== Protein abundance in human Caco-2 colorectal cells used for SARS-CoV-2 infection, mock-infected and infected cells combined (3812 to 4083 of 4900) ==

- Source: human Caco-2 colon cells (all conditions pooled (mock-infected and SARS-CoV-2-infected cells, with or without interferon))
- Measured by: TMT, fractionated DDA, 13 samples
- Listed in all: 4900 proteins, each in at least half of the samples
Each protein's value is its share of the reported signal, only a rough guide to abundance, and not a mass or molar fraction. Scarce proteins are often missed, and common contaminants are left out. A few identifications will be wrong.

- LTV1 – Protein LTV1 homolog  21 ppm
- TERF2IP – Telomeric repeat-binding factor 2-interacting protein 1  21 ppm
- MTTP – Microsomal triglyceride transfer protein large subunit  21 ppm
- BOLA3 – BolA-like protein 3  21 ppm
- DOCK1 – Dedicator of cytokinesis protein 1  21 ppm
- NUDCD3 – NudC domain-containing protein 3  21 ppm
- SURF1 – Surfeit locus protein 1  21 ppm
- HINT3 – Adenosine 5'-monophosphoramidase HINT3  21 ppm
- MRM1 – rRNA methyltransferase 1, mitochondrial  21 ppm
- SMC6 – Structural maintenance of chromosomes protein 6  21 ppm
- ZMYND11 – Zinc finger MYND domain-containing protein 11  21 ppm
- MTMR12 – Myotubularin-related protein 12  21 ppm
- RUFY3 – Protein RUFY3  21 ppm
- SLC27A2 – Long-chain fatty acid transport protein 2  21 ppm
- MX1/MX2 – Interferon-induced GTP-binding protein Mx1  20 ppm
- PDE4DIP – Myomegalin  20 ppm
- RPAP1 – RNA polymerase II-associated protein 1  20 ppm
- DPM1 – Dolichol-phosphate mannosyltransferase subunit 1  20 ppm
- PDXP – Chronophin  20 ppm
- TAOK2 – Serine/threonine-protein kinase TAO2  20 ppm
- CAVIN1 – Caveolae-associated protein 1  20 ppm
- BRMS1 – Breast cancer metastasis-suppressor 1  20 ppm
- OCIAD2 – OCIA domain-containing protein 2  20 ppm
- ERCC6L – DNA excision repair protein ERCC-6-like  20 ppm
- TOE1 – Target of EGR1 protein 1  20 ppm
- PPP1R11 – E3 ubiquitin-protein ligase PPP1R11  20 ppm
- NCBP2AS2 – Protein NCBP2AS2  20 ppm
- NAF1 – H/ACA ribonucleoprotein complex non-core subunit NAF1  20 ppm
- CRELD2 – Protein disulfide isomerase CRELD2  20 ppm
- HNF1A – Hepatocyte nuclear factor 1-alpha  20 ppm
- VPS18 – Vacuolar protein sorting-associated protein 18 homolog  20 ppm
- ATG101 – Autophagy-related protein 101  20 ppm
- MRPL12 – Large ribosomal subunit protein bL12m  20 ppm
- OCRL – Inositol polyphosphate 5-phosphatase OCRL  20 ppm
- ARHGAP27 – Rho GTPase-activating protein 27  20 ppm
- KLC3 – Kinesin light chain 3  20 ppm
- SAMD4B – Protein Smaug homolog 2  20 ppm
- REPS1 – RalBP1-associated Eps domain-containing protein 1  20 ppm
- BRCC3 – Lys-63-specific deubiquitinase BRCC36  20 ppm
- SKA3 – Spindle and kinetochore-associated protein 3  20 ppm
- PCLAF – PCNA-associated factor  20 ppm
- SLC25A15 – Mitochondrial ornithine transporter 1  20 ppm
- TMEM205 – Transmembrane protein 205  20 ppm
- BAG5 – BAG family molecular chaperone regulator 5  20 ppm
- DNAJC21 – DnaJ homolog subfamily C member 21  20 ppm
- EML2 – Echinoderm microtubule-associated protein-like 2  20 ppm
- KMT2A – Histone-lysine N-methyltransferase 2A  20 ppm
- MTIF2 – Translation initiation factor IF-2, mitochondrial  20 ppm
- IQGAP3 – Ras GTPase-activating-like protein IQGAP3  20 ppm
- TRPT1 – tRNA 2'-phosphotransferase 1  20 ppm
- MED8 – Mediator of RNA polymerase II transcription subunit 8  20 ppm
- CEP76 – Centrosomal protein of 76 kDa  20 ppm
- POLR3D – DNA-directed RNA polymerase III subunit RPC4  20 ppm
- SURF2 – Surfeit locus protein 2  20 ppm
- SLAIN2 – SLAIN motif-containing protein 2  20 ppm
- ARF4 – ADP-ribosylation factor 4  20 ppm
- ABHD16A – Phosphatidylserine lipase ABHD16A  20 ppm
- NDUFAF3 – NADH dehydrogenase [ubiquinone] 1 alpha subcomplex assembly factor 3  20 ppm
- RASA1 – Ras GTPase-activating protein 1  20 ppm
- NME4 – Nucleoside diphosphate kinase, mitochondrial  19 ppm
- AFG2B – ATPase family gene 2 protein homolog B  19 ppm
- SLC25A4 – ADP/ATP translocase 1  19 ppm
- THNSL1 – Threonine synthase-like 1  19 ppm
- SUN2 – SUN domain-containing protein 2  19 ppm
- C2CD5 – C2 domain-containing protein 5  19 ppm
- SEC61B – Protein transport protein Sec61 subunit beta  19 ppm
- CRCP – DNA-directed RNA polymerase III subunit RPC9  19 ppm
- GSTZ1 – Maleylacetoacetate isomerase  19 ppm
- MICU2 – Calcium uptake protein 2, mitochondrial  19 ppm
- KIAA1143 – Uncharacterized protein KIAA1143  19 ppm
- TXNL4B – Thioredoxin-like protein 4B  19 ppm
- COMMD8 – COMM domain-containing protein 8  19 ppm
- TTC4 – Tetratricopeptide repeat protein 4  19 ppm
- ZNF384 – Zinc finger protein 384  19 ppm
- MICALL1 – MICAL-like protein 1  19 ppm
- ERGIC2 – Endoplasmic reticulum-Golgi intermediate compartment protein 2  19 ppm
- DIMT1 – Dimethyladenosine transferase  19 ppm
- AFF4 – AF4/FMR2 family member 4  19 ppm
- STX8 – Syntaxin-8  19 ppm
- TNFSF13B – Tumor necrosis factor ligand superfamily member 13B  19 ppm
- MRPL51 – Large ribosomal subunit protein mL51  19 ppm
- RPF1 – Ribosome production factor 1  19 ppm
- NUDT8 – Mitochondrial coenzyme A diphosphatase NUDT8  19 ppm
- ANKS4B – Ankyrin repeat and SAM domain-containing protein 4B  19 ppm
- PRKCZ – Protein kinase C zeta type  19 ppm
- CBS – Cystathionine beta-synthase  19 ppm
- IFNGR1 – Interferon gamma receptor 1  19 ppm
- PIK3R2 – Phosphatidylinositol 3-kinase regulatory subunit beta  19 ppm
- CHRAC1 – Chromatin accessibility complex protein 1  19 ppm
- BCKDK – Branched-chain alpha-ketoacid dehydrogenase kinase  19 ppm
- CARS  19 ppm
- ELF1 – ETS-related transcription factor Elf-1  19 ppm
- TCF25 – Ribosome quality control complex subunit TCF25  19 ppm
- NPEPL1 – Probable aminopeptidase NPEPL1  19 ppm
- PLOD2 – Procollagen-lysine,2-oxoglutarate 5-dioxygenase 2  19 ppm
- PAIP1 – Polyadenylate-binding protein-interacting protein 1  19 ppm
- KHDRBS3 – KH domain-containing, RNA-binding, signal transduction-associated protein 3  19 ppm
- OSBPL10 – Oxysterol-binding protein-related protein 10  19 ppm
- SPTBN2 – Spectrin beta chain, non-erythrocytic 2  19 ppm
- ASCC2 – Activating signal cointegrator 1 complex subunit 2  19 ppm
- ZMAT2 – Zinc finger matrin-type protein 2  19 ppm
- AFTPH – Aftiphilin  18 ppm
- TRIOBP – TRIO and F-actin-binding protein  18 ppm
- BORCS5 – BLOC-1-related complex subunit 5  18 ppm
- CDC123 – Translation initiation factor eIF2 assembly protein  18 ppm
- SCO1 – Protein SCO1 homolog, mitochondrial  18 ppm
- ANAPC16 – Anaphase-promoting complex subunit 16  18 ppm
- TMCO1 – Calcium load-activated calcium channel  18 ppm
- FER – Tyrosine-protein kinase Fer  18 ppm
- ZNF852/ZNF121 – Zinc finger protein 852  18 ppm
- MYL6B – Myosin light chain 6B  18 ppm
- SMC5 – Structural maintenance of chromosomes protein 5  18 ppm
- OTUD7B – OTU domain-containing protein 7B  18 ppm
- HAUS1 – HAUS augmin-like complex subunit 1  18 ppm
- PAXIP1 – PAX-interacting protein 1  18 ppm
- DHX57 – Putative ATP-dependent RNA helicase DHX57  18 ppm
- EAF1/EAF2 – ELL-associated factor 1  18 ppm
- WDR77 – Methylosome protein WDR77  18 ppm
- SRC/FYN – Proto-oncogene tyrosine-protein kinase Src  18 ppm
- PPIP5K2 – Inositol hexakisphosphate and diphosphoinositol-pentakisphosphate kinase 2  18 ppm
- MASTL – Serine/threonine-protein kinase greatwall  18 ppm
- MYORG – Myogenesis-regulating glycosidase  18 ppm
- IMPACT – Protein IMPACT  18 ppm
- ZNF732/ZNF679/ZNF735 – Zinc finger protein 732  18 ppm
- ZFAND6 – AN1-type zinc finger protein 6  18 ppm
- UGT8 – 2-hydroxyacylsphingosine 1-beta-galactosyltransferase  18 ppm
- MICAL3 – [F-actin]-monooxygenase MICAL3  18 ppm
- EXD2 – Exonuclease 3'-5' domain-containing protein 2  18 ppm
- ADAM9 – Disintegrin and metalloproteinase domain-containing protein 9  18 ppm
- AAR2 – Protein AAR2 homolog  18 ppm
- MIS18A – Protein Mis18-alpha  18 ppm
- SEC11A – Signal peptidase complex catalytic subunit SEC11A  18 ppm
- KAT7 – Histone acetyltransferase KAT7  18 ppm
- ECSIT – Evolutionarily conserved signaling intermediate in Toll pathway, mitochondrial  18 ppm
- FSAF1 – 40S small subunit processome assembly factor 1  18 ppm
- CNOT10 – CCR4-NOT transcription complex subunit 10  18 ppm
- MLLT1 – Protein ENL  18 ppm
- COG6 – Conserved oligomeric Golgi complex subunit 6  18 ppm
- SPPL2A – Signal peptide peptidase-like 2A  18 ppm
- PALM3 – Paralemmin-3  18 ppm
- HIP1 – Huntingtin-interacting protein 1  18 ppm
- PAXBP1 – PAX3- and PAX7-binding protein 1  18 ppm
- IFRD1 – Interferon-related developmental regulator 1  18 ppm
- SPATA20 – Spermatogenesis-associated protein 20  18 ppm
- ANKLE2 – Ankyrin repeat and LEM domain-containing protein 2  18 ppm
- CLCC1 – Chloride channel CLIC-like protein 1  18 ppm
- RIPK1 – Receptor-interacting serine/threonine-protein kinase 1  18 ppm
- ZBED1 – E3 SUMO-protein ligase ZBED1  17 ppm
- PKP4 – Plakophilin-4  17 ppm
- SAP130 – Histone deacetylase complex subunit SAP130  17 ppm
- GNB1L – Guanine nucleotide-binding protein subunit beta-like protein 1  17 ppm
- ASMTL – Probable bifunctional dTTP/UTP pyrophosphatase/methyltransferase protein  17 ppm
- KPNA1 – Importin subunit alpha-5  17 ppm
- THEM6 – Protein THEM6  17 ppm
- NOM1 – Nucleolar MIF4G domain-containing protein 1  17 ppm
- LENG8 – Leukocyte receptor cluster member 8  17 ppm
- ANXA9 – Annexin A9  17 ppm
- POLB – DNA polymerase beta  17 ppm
- TIMELESS – Protein timeless homolog  17 ppm
- TFIP11 – Tuftelin-interacting protein 11  17 ppm
- AGR3 – Anterior gradient protein 3  17 ppm
- ZNF22 – Zinc finger protein 22  17 ppm
- TCEAL4 – Transcription elongation factor A protein-like 4  17 ppm
- DUSP9 – Dual specificity protein phosphatase 9  17 ppm
- EIF4E2 – Eukaryotic translation initiation factor 4E type 2  17 ppm
- WIPF2 – WAS/WASL-interacting protein family member 2  17 ppm
- NECTIN2 – Nectin-2  17 ppm
- POLA1 – DNA polymerase alpha catalytic subunit  17 ppm
- ATXN3 – Ataxin-3  17 ppm
- PIGS – GPI-anchor transamidase component PIGS  17 ppm
- CDCP1 – CUB domain-containing protein 1  17 ppm
- BET1L – BET1-like protein  17 ppm
- NUMA1 – Nuclear mitotic apparatus protein 1  17 ppm
- YPEL5 – Protein yippee-like 5  17 ppm
- C6orf132 – Uncharacterized protein C6orf132  17 ppm
- RABGGTA – Geranylgeranyl transferase type-2 subunit alpha  17 ppm
- TLK2 – Serine/threonine-protein kinase tousled-like 2  17 ppm
- CA13 – Carbonic anhydrase 13  17 ppm
- NME6 – Nucleoside diphosphate kinase 6  17 ppm
- RBMS1 – RNA-binding motif, single-stranded-interacting protein 1  17 ppm
- RBM45 – RNA-binding protein 45  17 ppm
- TRMT1L – tRNA (guanine(27)-N(2))-dimethyltransferase  17 ppm
- TBC1D23 – TBC1 domain family member 23  17 ppm
- GCFC2 – Intron Large complex component GCFC2  16 ppm
- PLEKHF2 – Pleckstrin homology domain-containing family F member 2  16 ppm
- NDUFC2 – NADH dehydrogenase [ubiquinone] 1 subunit C2  16 ppm
- BRAT1 – Integrator complex assembly factor BRAT1  16 ppm
- PRUNE1 – Exopolyphosphatase PRUNE1  16 ppm
- GINS4 – DNA replication complex GINS protein SLD5  16 ppm
- MZT1 – Mitotic-spindle organizing protein 1  16 ppm
- ZNF460 – Zinc finger protein 460  16 ppm
- ZNF552 – Zinc finger protein 552  16 ppm
- CDHR5 – Cadherin-related family member 5  16 ppm
- CD44 – CD44 antigen  16 ppm
- ZNF768 – Zinc finger protein 768  16 ppm
- ESRP2 – Epithelial splicing regulatory protein 2  16 ppm
- GFER – FAD-linked sulfhydryl oxidase ALR  16 ppm
- BMP2K – BMP-2-inducible protein kinase  16 ppm
- APOO – MICOS complex subunit MIC26  16 ppm
- C1orf198 – Uncharacterized protein C1orf198  16 ppm
- TBC1D10B – TBC1 domain family member 10B  16 ppm
- TCP11L1 – T-complex protein 11-like protein 1  16 ppm
- FAM177A1 – Protein FAM177A1  16 ppm
- ASAH1 – Acid ceramidase  16 ppm
- DENND4C – DENN domain-containing protein 4C  16 ppm
- CCDC174 – Coiled-coil domain-containing protein 174  16 ppm
- JUND – Transcription factor JunD  16 ppm
- RALGAPB – Ral GTPase-activating protein subunit beta  16 ppm
- MARK3/MARK1 – MAP/microtubule affinity-regulating kinase 3  16 ppm
- HIF1AN – Hypoxia-inducible factor 1-alpha inhibitor  16 ppm
- GABARAPL2 – Gamma-aminobutyric acid receptor-associated protein-like 2  16 ppm
- MRPL20 – Large ribosomal subunit protein bL20m  16 ppm
- SMAD4 – Mothers against decapentaplegic homolog 4  16 ppm
- PTRH1 – Peptidyl-tRNA hydrolase  16 ppm
- AP1S3 – AP-1 complex subunit sigma-3  16 ppm
- NRCAM – Neuronal cell adhesion molecule  16 ppm
- DGCR8 – Microprocessor complex subunit DGCR8  16 ppm
- CASC3 – Protein CASC3  16 ppm
- MRPL35 – Large ribosomal subunit protein bL35m  16 ppm
- PDZD8 – PDZ domain-containing protein 8  16 ppm
- TAF7 – Transcription initiation factor TFIID subunit 7  16 ppm
- HLA-C – HLA class I histocompatibility antigen, C alpha chain  16 ppm
- WBP4 – WW domain-binding protein 4  16 ppm
- TUT4 – Terminal uridylyltransferase 4  16 ppm
- AAAS – Aladin  16 ppm
- ZNF687 – Zinc finger protein 687  16 ppm
- GRB10 – Growth factor receptor-bound protein 10  16 ppm
- GNG4 – Guanine nucleotide-binding protein G(I)/G(S)/G(O) subunit gamma-4  16 ppm
- PRIM1 – DNA primase small subunit  15 ppm
- PWWP2A – PWWP domain-containing protein 2A  15 ppm
- C5orf24 – UPF0461 protein C5orf24  15 ppm
- NUP188 – Nucleoporin NUP188  15 ppm
- SRCAP – Helicase SRCAP  15 ppm
- PRPF40B – Pre-mRNA-processing factor 40 homolog B  15 ppm
- RINT1 – RAD50-interacting protein 1  15 ppm
- NR2C2AP – Nuclear receptor 2C2-associated protein  15 ppm
- MED29 – Mediator of RNA polymerase II transcription subunit 29  15 ppm
- KCTD5 – BTB/POZ domain-containing protein KCTD5  15 ppm
- SLC30A1 – Proton-coupled zinc antiporter SLC30A1  15 ppm
- CSNK1A1 – Casein kinase I isoform alpha  15 ppm
- PNKD – Probable thioesterase PNKD  15 ppm
- MPZL1 – Myelin protein zero-like protein 1  15 ppm
- TASOR2 – Protein TASOR 2  15 ppm
- IFIT1 – Antiviral innate immune response effector IFIT1  15 ppm
- TRAPPC2L – Trafficking protein particle complex subunit 2-like protein  15 ppm
- NHSL3 – NHS-like protein 3  15 ppm
- RSBN1 – Lysine-specific demethylase 9  15 ppm
- SP3 – Transcription factor Sp3  15 ppm
- TRIAP1 – TP53-regulated inhibitor of apoptosis 1  15 ppm
- UBE2A – Ubiquitin-conjugating enzyme E2 A  15 ppm
- MEN1 – Menin  15 ppm
- FBXO22 – F-box only protein 22  15 ppm
- PLCB1 – 1-phosphatidylinositol 4,5-bisphosphate phosphodiesterase beta-1  15 ppm
- GPAA1 – GPI-anchor transamidase component GPAA1  15 ppm
- CGGBP1 – CGG triplet repeat-binding protein 1  15 ppm
- AP1M2 – AP-1 complex subunit mu-2  15 ppm
- MRPS18C – Small ribosomal subunit protein bS18m  15 ppm
- CENPM – Centromere protein M  15 ppm
- COMMD4 – COMM domain-containing protein 4  15 ppm
- GNA13 – Guanine nucleotide-binding protein subunit alpha-13  15 ppm
- FBXL18 – F-box/LRR-repeat protein 18  15 ppm
- ARSA – Arylsulfatase A  15 ppm
- PTPMT1 – Phosphatidylglycerophosphatase and protein-tyrosine phosphatase 1  15 ppm
- GATAD1 – GATA zinc finger domain-containing protein 1  15 ppm
- MAEA – E3 ubiquitin-protein transferase MAEA  15 ppm
- DNAJC13 – DnaJ homolog subfamily C member 13  15 ppm
- CLPTM1 – Putative lipid scramblase CLPTM1  15 ppm
- MTERF4 – Transcription termination factor 4, mitochondrial  15 ppm
- GALNT7 – N-acetylgalactosaminyltransferase 7  15 ppm
- GAN – Gigaxonin  15 ppm
- MRPS28 – Small ribosomal subunit protein bS1m  15 ppm
- NUDT3 – Diphosphoinositol polyphosphate phosphohydrolase 1  15 ppm